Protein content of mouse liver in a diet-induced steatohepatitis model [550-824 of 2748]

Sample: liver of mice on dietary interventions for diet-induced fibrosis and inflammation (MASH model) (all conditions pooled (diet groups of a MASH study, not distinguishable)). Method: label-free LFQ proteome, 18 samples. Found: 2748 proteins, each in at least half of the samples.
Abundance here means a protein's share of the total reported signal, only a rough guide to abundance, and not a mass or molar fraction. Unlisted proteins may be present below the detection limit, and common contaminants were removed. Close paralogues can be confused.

Dars1 – Aspartate--tRNA ligase, cytoplasmic [Q922B2]	0.036%
Pdia5 – Protein disulfide-isomerase A5 [Q921X9]	0.036%
Gchfr – GTP cyclohydrolase 1 feedback regulatory protein [P99025]	0.036%
Rpl30 – Large ribosomal subunit protein eL30 [P62889]	0.036%
Adhfe1 – Hydroxyacid-oxoacid transhydrogenase, mitochondrial [Q8R0N6]	0.036%
Mup20 – Major urinary protein 20 [Q5FW60]	0.035%
Acsl5 – Long-chain-fatty-acid--CoA ligase 5 [Q8JZR0]	0.035%
Psma1 – Proteasome subunit alpha type-1 [Q9R1P4]	0.035%
Psma3 – Proteasome subunit alpha type-3 [O70435]	0.035%
Amdhd1 – Probable imidazolonepropionase [Q9DBA8]	0.035%
Ube2n – Ubiquitin-conjugating enzyme E2 N [P61089]	0.035%
Slc25a1 – Tricarboxylate transport protein, mitochondrial [Q8JZU2]	0.035%
Pdcd6ip – Programmed cell death 6-interacting protein [Q9WU78]	0.035%
Baat – Bile acid-CoA:amino acid N-acyltransferase [Q91X34]	0.035%
Asgr1 – Asialoglycoprotein receptor 1 [P34927]	0.035%
Vcl – Vinculin [Q64727]	0.034%
H1-1 – Histone H1.1 [P43275]	0.034%
Galm – Galactose mutarotase [Q8K157]	0.034%
Cbs – Cystathionine beta-synthase [Q91WT9]	0.034%
Agl – Glycogen debranching enzyme [F8VPN4]	0.034%
Mapk3 – Mitogen-activated protein kinase 3 [Q63844]	0.034%, seen in 13 of 18
Agxt – Alanine--glyoxylate aminotransferase [O35423]	0.034%
Fdx1 – Adrenodoxin, mitochondrial [P46656]	0.034%
Rap1b – Ras-related protein Rap-1b [Q99JI6]	0.034%
Hnrnpu – Heterogeneous nuclear ribonucleoprotein U [Q8VEK3]	0.034%
Acox2 – Peroxisomal acyl-coenzyme A oxidase 2 [Q9QXD1]	0.033%
Hoga1 – 4-hydroxy-2-oxoglutarate aldolase, mitochondrial [Q9DCU9]	0.033%
H1-0 – Histone H1.0 [P10922]	0.033%
Mdn1 – Midasin [J3QMC5]	0.033%, seen in 17 of 18
Crot – Peroxisomal carnitine O-octanoyltransferase [Q9DC50]	0.033%
Mug1 – Murinoglobulin-1 [P28665]	0.033%
Psmd4 – 26S proteasome non-ATPase regulatory subunit 4 [Q3ULG4]	0.033%
Dlat – Dihydrolipoyllysine-residue acetyltransferase component of pyruvate dehydrogenase complex, mitochondrial [Q8BMF4]	0.033%
Ganab – Neutral alpha-glucosidase AB [Q8BHN3]	0.033%
Cdc42 – Cell division control protein 42 homolog [P60766]	0.033%
Hnrnph1 – Heterogeneous nuclear ribonucleoprotein H [O35737]	0.033%
Ces2a – Pyrethroid hydrolase Ces2a [Q8QZR3]	0.033%
Psma4 – Proteasome subunit alpha type-4 [Q9R1P0]	0.033%
Rps17 – Small ribosomal subunit protein eS17 [P63276]	0.033%
Cct7 – T-complex protein 1 subunit eta [P80313]	0.033%
Pcyt2 – Ethanolamine-phosphate cytidylyltransferase [Q922E4]	0.033%
Ndufa9 – NADH dehydrogenase [ubiquinone] 1 alpha subcomplex subunit 9, mitochondrial [Q9DC69]	0.033%
Anp32a – Acidic leucine-rich nuclear phosphoprotein 32 family member A [O35381]	0.032%
Ndufs3 – NADH dehydrogenase [ubiquinone] iron-sulfur protein 3, mitochondrial [Q9DCT2]	0.032%
Lypla1 – Acyl-protein thioesterase 1 [P97823]	0.032%
Hdlbp – Vigilin [Q8VDJ3]	0.032%
Agmat – Guanidino acid hydrolase, mitochondrial [A2AS89]	0.032%
Gsr – Glutathione reductase, mitochondrial [P47791]	0.032%
Mup3 – Major urinary protein 3 [P04939]	0.032%
Letm1 – Mitochondrial proton/calcium exchanger protein [Q9Z2I0]	0.032%
Hal – Histidine ammonia-lyase [P35492]	0.032%
Apoa4 – Apolipoprotein A-IV [P06728]	0.032%
Hsd17b2 – Estradiol 17-beta-dehydrogenase 2 [P51658]	0.032%
Inpp1 – Inositol polyphosphate 1-phosphatase [P49442]	0.032%
Psme2 – Proteasome activator complex subunit 2 [P97372]	0.032%
Cyp2d22 – Cytochrome P450 [Q91W87]	0.032%
Naca – Nascent polypeptide-associated complex subunit alpha [Q60817]	0.032%
Psmb3 – Proteasome subunit beta type-3 [Q9R1P1]	0.032%
Aspdh – Aspartate dehydrogenase domain-containing protein [Q9DCQ2]	0.032%
Ebp – 3-beta-hydroxysteroid-Delta(8),Delta(7)-isomerase [P70245]	0.032%
Hnrnpf – Heterogeneous nuclear ribonucleoprotein F [Q9Z2X1]	0.032%
Erp44 – Endoplasmic reticulum resident protein 44 [Q9D1Q6]	0.031%
Nnt – NAD(P) transhydrogenase, mitochondrial [Q61941]	0.031%
Ndufs4 – NADH dehydrogenase [ubiquinone] iron-sulfur protein 4, mitochondrial [Q9CXZ1]	0.031%
Nipsnap3b – Protein NipSnap homolog 3B [Q9CQE1]	0.031%
Isg15 – Ubiquitin-like protein ISG15 [Q64339]	0.031%
Vdac3 – Non-selective voltage-gated ion channel VDAC3 [Q60931]	0.031%
Rrbp1 – Ribosome-binding protein 1 [Q99PL5]	0.031%
Lcp1 – Plastin-2 [Q61233]	0.031%
Ywhah – 14-3-3 protein eta [P68510]	0.031%
Xylb – Xylulose kinase [Q3TNA1]	0.031%
Atp1a1 – Sodium/potassium-transporting ATPase subunit alpha-1 [Q8VDN2]	0.031%
S100a1 – Protein S100-A1 [P56565]	0.031%
Actr3 – Actin-related protein 3 [Q99JY9]	0.031%
C3 – Complement C3 [P01027]	0.031%
Abcb11 – Bile salt export pump [Q9QY30]	0.031%
Naprt – Nicotinate phosphoribosyltransferase [Q8CC86]	0.031%
Gclm – Glutamate--cysteine ligase regulatory subunit [O09172]	0.031%
Lhpp – Phospholysine phosphohistidine inorganic pyrophosphate phosphatase [Q9D7I5]	0.03%
Mcfd2 – Multiple coagulation factor deficiency protein 2 homolog [Q8K5B2]	0.03%
Ttc38 – Tetratricopeptide repeat protein 38 [A3KMP2]	0.03%
Myl12a – Myosin, light chain 12A, regulatory, non-sarcomeric [Q6ZWQ9]	0.03%
Hnrnpab – Heterogeneous nuclear ribonucleoprotein A/B [Q99020]	0.03%
Cyc1 – Cytochrome c1, heme protein, mitochondrial [Q9D0M3]	0.03%
Iqgap2 – Ras GTPase-activating-like protein IQGAP2 [Q3UQ44]	0.03%
H2-K1 – H-2 class I histocompatibility antigen, K-B alpha chain [P01901]	0.03%
Echdc2 – Enoyl-CoA hydratase domain-containing protein 2, mitochondrial [Q3TLP5]	0.03%
Apoc1 – Apolipoprotein C-I [P34928]	0.03%, seen in 15 of 18
Phyh – Phytanoyl-CoA dioxygenase, peroxisomal [O35386]	0.03%
Sult1d1 – Sulfotransferase 1 family member D1 [Q3UZZ6]	0.03%
Acad11 – Acyl-CoA dehydrogenase family member 11 [Q80XL6]	0.03%
Pgls – 6-phosphogluconolactonase [Q9CQ60]	0.029%
Mccc1 – Methylcrotonoyl-CoA carboxylase subunit alpha, mitochondrial [Q99MR8]	0.029%
Psmc1 – 26S proteasome regulatory subunit 4 [P62192]	0.029%
Ssr1 – Translocon-associated protein subunit alpha [Q9CY50]	0.029%
Cct4 – T-complex protein 1 subunit delta [P80315]	0.029%
Pnpo – Pyridoxine-5'-phosphate oxidase [Q91XF0]	0.029%
Rab6a/Rab6b – Ras-related protein Rab-6A [P35279]	0.029%
Dnaja1 – DnaJ homolog subfamily A member 1 [P63037]	0.029%
Gstm6 – Glutathione S-transferase Mu 6 [O35660]	0.029%
Psmc4 – 26S proteasome regulatory subunit 6B [P54775]	0.029%
Sec61b – Protein transport protein Sec61 subunit beta [Q9CQS8]	0.029%
Cpox – Oxygen-dependent coproporphyrinogen-III oxidase, mitochondrial [P36552]	0.029%
Ttc36 – Tetratricopeptide repeat protein 36 [Q8VBW8]	0.029%
Hibch – 3-hydroxyisobutyryl-CoA hydrolase, mitochondrial [Q8QZS1]	0.029%
Rtn3 – Reticulon-3 [Q9ES97]	0.029%
Tuba4a – Tubulin alpha-4A chain [P68368]	0.029%
Acot2 – Acyl-coenzyme A thioesterase 2, mitochondrial [Q9QYR9]	0.029%
Hsd3b3/Hsd3b6/Hsd3b2 – 3 beta-hydroxysteroid dehydrogenase/Delta 5-->4-isomerase type 3 [P26150]	0.029%
Pdha1 – Pyruvate dehydrogenase E1 component subunit alpha, somatic form, mitochondrial [P35486]	0.029%
Copb1 – Coatomer subunit beta [Q9JIF7]	0.029%
Mmut – Methylmalonyl-CoA mutase, mitochondrial [P16332]	0.029%
Nme1 – Nucleoside diphosphate kinase A [P15532]	0.028%
Fgb – Fibrinogen beta chain [Q8K0E8]	0.028%
Dnpep – Aspartyl aminopeptidase [Q9Z2W0]	0.028%
Serpina1b – Serpina1a protein [Q3KQQ4]	0.028%
Rps23 – Small ribosomal subunit protein uS12 [P62267]	0.028%
Lgals9 – Galectin-9 [O08573]	0.028%
Hsd3b7 – 3 beta-hydroxysteroid dehydrogenase type 7 [Q9EQC1]	0.028%
Coq9 – Ubiquinone biosynthesis protein COQ9, mitochondrial [Q8K1Z0]	0.028%
Ndufb4 – NADH dehydrogenase [ubiquinone] 1 beta subcomplex subunit 4 [Q9CQC7]	0.028%
Anxa4 – Annexin A4 [P97429]	0.028%
Rab14 – Ras-related protein Rab-14 [Q91V41]	0.028%
Rab11b/Rab11a – Ras-related protein Rab-11B [P46638]	0.028%
Hnrnpd – Heterogeneous nuclear ribonucleoprotein D0 [Q60668]	0.028%
Stip1 – Stress-induced-phosphoprotein 1 [Q60864]	0.028%
Keg1 – Glycine N-acyltransferase-like protein Keg1 [Q9DCY0]	0.028%
Lactb – Serine beta-lactamase-like protein LACTB, mitochondrial [Q9EP89]	0.028%
Gckr – Glucokinase regulatory protein [Q91X44]	0.028%
Scarb2 – Lysosome membrane protein 2 [O35114]	0.028%
Cstb – Cystatin-B [Q62426]	0.028%
Txnl1 – Thioredoxin-like protein 1 [Q8CDN6]	0.028%
Anxa3 – Annexin A3 [O35639]	0.028%
Gnb2 – Guanine nucleotide-binding protein G(I)/G(S)/G(T) subunit beta-2 [P62880]	0.028%
Coasy – Bifunctional coenzyme A synthase [Q9DBL7]	0.028%
Cct5 – T-complex protein 1 subunit epsilon [P80316]	0.027%
Ncl – Nucleolin [P09405]	0.027%
Ywhaq – 14-3-3 protein theta [P68254]	0.027%
Gpd2 – Glycerol-3-phosphate dehydrogenase, mitochondrial [Q64521]	0.027%
Eif2s3x – Eukaryotic translation initiation factor 2 subunit 3, X-linked [Q9Z0N1]	0.027%
Rhoa – Transforming protein RhoA [Q9QUI0]	0.027%
Capza2 – F-actin-capping protein subunit alpha-2 [P47754]	0.027%
Mri1 – Methylthioribose-1-phosphate isomerase [Q9CQT1]	0.027%
Bckdhb – 2-oxoisovalerate dehydrogenase subunit beta, mitochondrial [Q6P3A8]	0.027%
Ppp2r1a – Serine/threonine-protein phosphatase 2A 65 kDa regulatory subunit A alpha isoform [Q76MZ3]	0.027%
Glod4 – Glyoxalase domain-containing protein 4 [Q9CPV4]	0.027%
Pccb – Propionyl-CoA carboxylase beta chain, mitochondrial [Q99MN9]	0.027%
Cct8 – T-complex protein 1 subunit theta [P42932]	0.027%
Lonp1 – Lon protease homolog, mitochondrial [Q8CGK3]	0.027%
Serpinb6 – Serpin B6 [Q60854]	0.026%
Manf – Mesencephalic astrocyte-derived neurotrophic factor [Q9CXI5]	0.026%
Dync1h1 – Cytoplasmic dynein 1 heavy chain 1 [Q9JHU4]	0.026%
Immt – MICOS complex subunit Mic60 [Q8CAQ8]	0.026%
Cap1 – Adenylyl cyclase-associated protein 1 [P40124]	0.026%
Gls2 – Glutaminase liver isoform, mitochondrial [Q571F8]	0.026%
Acot12 – Acetyl-coenzyme A thioesterase [Q9DBK0]	0.026%
Rps15 – Small ribosomal subunit protein uS19 [P62843]	0.026%
Atp5mg – ATP synthase F(0) complex subunit g, mitochondrial [Q9CPQ8]	0.026%
Grpel1 – GrpE protein homolog [Q3UTB8]	0.026%
Aadat – Kynurenine/alpha-aminoadipate aminotransferase, mitochondrial [Q9WVM8]	0.026%
Trap1 – Heat shock protein 75 kDa, mitochondrial [Q9CQN1]	0.026%
Pon3 – Serum paraoxonase/lactonase 3 [Q62087]	0.026%
Psmc3 – 26S proteasome regulatory subunit 6A [Q3U8Y7]	0.026%
Pkm – Pyruvate kinase PKM [P52480]	0.026%
Ndufa5 – NADH dehydrogenase [ubiquinone] 1 alpha subcomplex subunit 5 [Q9CPP6]	0.026%
Rpl38 – Large ribosomal subunit protein eL38 [Q9JJI8]	0.026%
Gstt2 – Glutathione S-transferase theta-2 [Q61133]	0.026%
Psmc5 – 26S proteasome regulatory subunit 8 [P62196]	0.026%
Sptan1 – Spectrin alpha chain, non-erythrocytic 1 [P16546]	0.026%
Cct6a – T-complex protein 1 subunit zeta [P80317]	0.026%
Bckdha – 2-oxoisovalerate dehydrogenase subunit alpha [Q3U3J1]	0.026%
Eea1 – Early endosome antigen 1 [Q8BL66]	0.025%
Vdac2 – Non-selective voltage-gated ion channel VDAC2 [Q60930]	0.025%
Cyp2j5 – Cytochrome P450 2J5 [O54749]	0.025%
Cyp2a5/Cyp2a4 – Cytochrome P450 2A5 [P20852]	0.025%
Csad – Cysteine sulfinic acid decarboxylase [Q9DBE0]	0.025%
Enpp1 – Ectonucleotide pyrophosphatase/phosphodiesterase family member 1 [P06802]	0.025%, seen in 17 of 18
Coq8a – Atypical kinase COQ8A, mitochondrial [Q60936]	0.025%
Rpl35a – Large ribosomal subunit protein eL33 [O55142]	0.025%
Rpl36a – Large ribosomal subunit protein eL42 [P83882]	0.025%
Apoc3 – Apolipoprotein C-III [P33622]	0.025%
Glrx – Glutaredoxin-1 [Q9QUH0]	0.025%, seen in 14 of 18
Plpbp – Pyridoxal phosphate homeostasis protein [Q9Z2Y8]	0.025%
Sec23a – Protein transport protein Sec23A [Q01405]	0.025%
Psmb6 – Proteasome subunit beta type-6 [Q60692]	0.025%
Cyp3a11 – Cytochrome P450 3A11 [Q64459]	0.025%
B2m – Beta-2-microglobulin [P01887]	0.025%, seen in 17 of 18
Gldc – Glycine dehydrogenase (decarboxylating), mitochondrial [Q91W43]	0.025%
Gmppa – Mannose-1-phosphate guanylyltransferase regulatory subunit alpha [Q922H4]	0.025%
Ndufv1 – NADH dehydrogenase [ubiquinone] flavoprotein 1, mitochondrial [Q91YT0]	0.025%
Vapb – Vesicle-associated membrane protein-associated protein B [Q9QY76]	0.025%
Pdxk – Pyridoxal kinase [Q8K183]	0.025%
H2-D1 – H-2 class I histocompatibility antigen, D-B alpha chain [P01899]	0.024%
Bpnt1 – 3'(2'),5'-bisphosphate nucleotidase 1 [Q9Z0S1]	0.024%
Rpl18a – Large ribosomal subunit protein eL20 [P62717]	0.024%
Sec14l4 – SEC14-like protein 4 [Q8R0F9]	0.024%
Prodh2 – Hydroxyproline dehydrogenase [Q8VCZ9]	0.024%
Ctsz – Cathepsin Z [Q9WUU7]	0.024%
Eppk1 – Epiplakin [Q8R0W0]	0.024%
Srsf3 – Serine/arginine-rich splicing factor 3 [P84104]	0.024%
Apoa2 – Apolipoprotein A-II [P09813]	0.024%
Psma2 – Proteasome subunit alpha type-2 [P49722]	0.024%
Ndufb5 – NADH dehydrogenase [ubiquinone] 1 beta subcomplex subunit 5, mitochondrial [Q9CQH3]	0.024%
Tmed10 – Transmembrane emp24 domain-containing protein 10 [Q9D1D4]	0.024%
Ptbp1 – Polypyrimidine tract-binding protein 1 [P17225]	0.024%
Plin2 – Perilipin-2 [P43883]	0.024%
Fn1 – Fibronectin [P11276]	0.024%
Ndufs1 – NADH-ubiquinone oxidoreductase 75 kDa subunit, mitochondrial [Q91VD9]	0.023%
Chdh – Choline dehydrogenase, mitochondrial [Q8BJ64]	0.023%
Atp5f1e – ATP synthase F(1) complex subunit epsilon, mitochondrial [P56382]	0.023%, seen in 16 of 18
Tars1 – Threonine--tRNA ligase 1, cytoplasmic [Q9D0R2]	0.023%
Idh3a – Isocitrate dehydrogenase [NAD] subunit alpha, mitochondrial [Q9D6R2]	0.023%
Cyp3a13 – Cytochrome P450 3A13 [Q64464]	0.023%
Atp1b1 – Sodium/potassium-transporting ATPase subunit beta-1 [P14094]	0.023%
Rab10 – Ras-related protein Rab-10 [P61027]	0.023%
Ahsg – Alpha-2-HS-glycoprotein [P29699]	0.023%
Srsf2 – Serine/arginine-rich splicing factor 2 [Q62093]	0.023%
Dguok – Deoxyguanosine kinase, mitochondrial [Q9QX60]	0.023%, seen in 17 of 18
Akr1c19 – Aldo-keto reductase family 1, member C19 [G3X9Y6]	0.023%
Dhtkd1 – 2-oxoadipate dehydrogenase complex component E1 [A2ATU0]	0.023%
Dnah17 – Dynein axonemal heavy chain 17 [Q69Z23]	0.023%, seen in 13 of 18
Myh14 – Myosin-14 [Q6URW6]	0.023%, seen in 16 of 18
Plec – Plectin [Q9QXS1]	0.023%
Atic – Bifunctional purine biosynthesis protein ATIC [Q9CWJ9]	0.023%
Helz2 – 3'-5' exoribonuclease HELZ2 [E9QAM5]	0.023%, seen in 9 of 18
Tpm4 – Tropomyosin alpha-4 chain [Q6IRU2]	0.023%
Iah1 – Isoamyl acetate-hydrolyzing esterase 1 homolog [Q9DB29]	0.023%
Anxa7 – Annexin A7 [Q07076]	0.023%
Rpl37a – Large ribosomal subunit protein eL43 [P61514]	0.023%
Gamt – Guanidinoacetate N-methyltransferase [O35969]	0.023%
Aldh5a1 – Succinate-semialdehyde dehydrogenase, mitochondrial [Q8BWF0]	0.023%
Npc2 – NPC intracellular cholesterol transporter 2 [Q9Z0J0]	0.023%
Hnrnpc – Heterogeneous nuclear ribonucleoproteins C1/C2 [Q9Z204]	0.023%
Psmb7 – Proteasome subunit beta type-7 [P70195]	0.023%
Ttpa – Alpha-tocopherol transfer protein [Q8BWP5]	0.023%
Serbp1 – Hyaluronan/mRNA-binding protein domain-containing protein [Q3UEI6]	0.022%
Ndufs5 – NADH dehydrogenase [ubiquinone] iron-sulfur protein 5 [Q99LY9]	0.022%
Isoc1 – Isochorismatase domain-containing protein 1 [Q91V64]	0.022%
Nit1 – Deaminated glutathione amidase [Q8VDK1]	0.022%
Sar1a – Small COPII coat GTPase SAR1A [P36536]	0.022%
Sec31a – Protein transport protein Sec31A [Q3UPL0]	0.022%
Nherf1 – Na(+)/H(+) exchange regulatory cofactor NHE-RF1 [P70441]	0.022%
Eprs1 – Bifunctional glutamate/proline--tRNA ligase [Q8CGC7]	0.022%
Ap1b1 – AP-1 complex subunit beta-1 [O35643]	0.022%
Ndufa8 – NADH dehydrogenase [ubiquinone] 1 alpha subcomplex subunit 8 [Q9DCJ5]	0.022%
Gss – Glutathione synthetase [P51855]	0.022%
Nampt – Nicotinamide phosphoribosyltransferase [Q99KQ4]	0.022%
Gcsh – Glycine cleavage system H protein, mitochondrial [Q91WK5]	0.022%
Hprt1 – Hypoxanthine-guanine phosphoribosyltransferase [P00493]	0.022%
St13 – Hsc70-interacting protein [Q99L47]	0.022%
Ap2b1 – AP-2 complex subunit beta [Q9DBG3]	0.022%
Capzb – F-actin-capping protein subunit beta [P47757]	0.022%
Prodh – Proline dehydrogenase 1, mitochondrial [Q9WU79]	0.022%
Arf4 – ADP-ribosylation factor 4 [P61750]	0.022%
Ctsh – Pro-cathepsin H [P49935]	0.022%
Cnpy2 – Protein canopy homolog 2 [Q9QXT0]	0.022%
Farsa – Phenylalanine--tRNA ligase alpha subunit [Q8C0C7]	0.022%
Fis1 – Mitochondrial fission 1 protein [Q9CQ92]	0.022%
Eif6 – Eukaryotic translation initiation factor 6 [O55135]	0.022%
Ugt1a6b – UDP-glucuronosyltransferase [Q8R0P3]	0.022%
Dpyd – Dihydropyrimidine dehydrogenase [NADP(+)] [Q8CHR6]	0.022%
Psmd11 – 26S proteasome non-ATPase regulatory subunit 11 [Q8BG32]	0.022%
Sec13 – Protein SEC13 homolog [Q9D1M0]	0.022%
Pcyox1 – Prenylcysteine oxidase 1 [Q9CQF9]	0.022%
Slc25a15 – Mitochondrial ornithine transporter 1 [Q9WVD5]	0.021%
Ube2v1/Ube2v2 – Ubiquitin-conjugating enzyme E2 variant 1 [Q9CZY3]	0.021%
Tagln2 – Transgelin-2 [Q9WVA4]	0.021%
Tcp1 – T-complex protein 1 subunit alpha [P11983]	0.021%
H6pd – GDH/6PGL endoplasmic bifunctional protein [Q8CFX1]	0.021%
Rpl36 – Large ribosomal subunit protein eL36 [P47964]	0.021%
Hspa4 – Heat shock 70 kDa protein 4 [Q61316]	0.021%
Kng1 – Kininogen-1 [O08677]	0.021%
Gck – Hexokinase-4 [P52792]	0.021%
Skp1 – S-phase kinase-associated protein 1 [Q9WTX5]	0.021%
Tecr – Very-long-chain enoyl-CoA reductase [Q9CY27]	0.021%